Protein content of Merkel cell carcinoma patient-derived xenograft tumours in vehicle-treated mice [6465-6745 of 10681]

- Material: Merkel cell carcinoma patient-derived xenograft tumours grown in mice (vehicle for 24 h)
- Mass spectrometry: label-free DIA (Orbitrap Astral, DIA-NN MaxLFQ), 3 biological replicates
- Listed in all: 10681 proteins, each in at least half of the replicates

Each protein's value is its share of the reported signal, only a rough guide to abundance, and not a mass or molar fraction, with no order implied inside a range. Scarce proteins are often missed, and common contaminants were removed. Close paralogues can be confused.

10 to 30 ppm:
- ABCB8
- ABCC1
- ABHD3
- ACSS1
- ADAT2
- AGFG2
- AKAP11
- ALDH1A1
- AMOTL1
- ANKZF1
- ANTXR1
- APC
- ARHGAP32
- ARHGEF17
- ARL5A
- ARMCX2
- BARD1
- BRI3
- BUB1B
- C18orf32
- CAAP1
- CACNB3
- CBX6
- CCDC14
- CCNA2
- CDK2AP1
- CENPT
- CERS4
- CFAP97
- CHCHD4
- CHPF
- CMA1
- CMPK2
- COX18
- CRAMP1
- CROCC
- CYB5R4
- DGAT1
- DGLUCY
- DMAC2
- DNAJB12
- DOT1L
- DPP6
- DYNLT3
- EDRF1
- EFR3A
- ELF1
- ELOVL1
- EMX1
- ENTPD4
- ETNK1
- EVL
- FAM117B
- FAM171B
- FAM174A
- FAT1
- FBXL15
- FBXO42
- FBXO44
- FCHO2
- FIG4
- FITM1
- FMO1
- FOXJ3
- GAB2
- GABARAP
- GALC
- GALNT10
- GALNT11
- GLCCI1
- GMFG
- GNG5
- GPR180
- GPR89A/GPR89B
- GSTCD
- HPSE
- HSCB
- HSD11B2
- IFT52
- INCENP
- ING5
- INO80C
- IPO8
- ITGB3BP
- ITM2B
- JARID2
- KCNH6
- KIF15
- KLHDC3
- LAMA5
- LHPP
- LHX1
- LIN9
- LMO4
- LRCH4
- LRIG1
- LRRC8A
- MALT1
- MAPK9
- MAST1
- MATN2
- MBLAC1
- MCC
- MED13L
- MED31
- METTL2B
- MIB1
- MICAL2
- MMAA
- MNAT1
- MSL2
- MTG1
- MYH14
- MYO1G
- NDC80
- NDOR1
- NEDD4L
- NFKBIL1
- NHSL1
- NRP2
- OPTN
- OSGEPL1
- PACRGL
- PAM
- PANX1
- PARP12
- PDLIM4
- PEX1
- PHETA2
- PHF1
- PHF13
- PHF23
- PHF8
- PI4KB
- PIBF1
- PIGH
- PIGO
- PIK3CA
- PLEKHF2
- PMS2
- PNMA8A
- PNPLA2
- PODXL2
- PPP1R1B
- PRKAR1B
- PRKAR2B
- PRKD2
- PROSER1
- PSD3
- PTK2B
- PTP4A2
- PTRH1
- QPCT
- QRSL1
- RAB31
- RAD54L2
- RASSF7
- RELN
- REXO1
- RFWD3
- RMI2
- RNF13
- RTEL1
- RTN4IP1
- RYBP
- SCRN3
- SELENOS
- SENP7
- SEPTIN4
- SH3PXD2A
- SH3PXD2B
- SLC25A51
- SLC27A1
- SLC39A10
- SLC39A3
- SLC41A3
- SLC8A1
- SLX4
- SMURF2
- SNAPC5
- SNTB2
- SPINT2
- STX4
- TAX1BP1
- TES
- TIMM22
- TINF2
- TJAP1
- TM7SF3
- TMEM126B
- TMEM41A
- TMEM51
- TOR1B
- TRAPPC2/TRAPPC2B
- TRIM13
- TRIM27
- TRIM41
- TRPM7
- TSR3
- TTC33
- TTC39B
- VASH1
- VEZT
- WASHC3
- XIRP2
- YIPF6
- ZBTB33
- ZDBF2
- ZNF185
- ZNF287
- ZNF319
- ZNF320
- ZNF441
- ZNF483
- ZNF490
- ZNF493
- ZNF555
- ZNF576
- ZNF711
- ZNF804B
- ZNF852
- ZNF865

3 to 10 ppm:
- AGGF1
- ALOX5AP
- ARHGAP26
- ATP9B
- B4GALNT3
- B4GAT1
- CASC3
- CCN1
- CECR2
- CLN5
- COMMD10
- DISC1
- DMTN
- ERCC8
- FAIM
- FANCA
- FBXL8
- GLRX2
- GPBP1
- GZF1
- HAUS3
- HSBP1
- IFT43
- IRF2
- ITFG1
- LRRC20
- MFAP4
- MLLT11
- MRM3
- MYH1
- NAT1
- NDUFAF7
- NFKB1
- NHSL3
- NLRX1
- NOVA2
- P4HTM
- PALS1
- PCGF1
- PGK2
- PLEKHJ1
- PLEKHM2
- PLXNA1
- PLXNB1
- PTBP2
- ROBO3
- SLC39A6
- SMPDL3B
- SNN
- SZRD1
- TAFAZZIN
- TRIM23
- UBR3
- WDR41
- WFS1
- XYLT1
- YJU2B
- ZDHHC20
- ZNF217